Title: Conserved oligomeric Golgi complex subunit 8 (COG8) in Chlorocebus sabaeus

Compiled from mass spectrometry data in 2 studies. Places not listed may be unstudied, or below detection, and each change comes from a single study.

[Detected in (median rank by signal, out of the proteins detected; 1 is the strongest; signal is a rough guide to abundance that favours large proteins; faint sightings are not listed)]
* Vero E6 cells  no. 2300 of 4000 (1 study)
* Vero E6 cells (Chlorocebus sabaeus with Severe acute respiratory syndrome coronavirus 2)  no. 2500 of 4300 (1 study)
* COS-7 cells  no. 5200 of 7900 (1 study)